Trypanosoma brucei Tb927.11.13190, elongation factor 1 gamma, putative [Tb927.11.13190:mRNA-p1]

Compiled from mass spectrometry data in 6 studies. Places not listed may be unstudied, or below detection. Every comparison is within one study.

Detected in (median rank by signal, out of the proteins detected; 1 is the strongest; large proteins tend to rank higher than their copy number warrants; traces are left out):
- bloodstream form	#35 of 3900 (1 study)
- cultured cells	#62 of 3700 (4 studies, 40 to 96)

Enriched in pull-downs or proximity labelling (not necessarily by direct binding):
- TbVPS23 pull-down vs untagged control pull-down — anti-GFP pull-downs from cryomilled Trypanosoma brucei cells — 5.4x (n=2)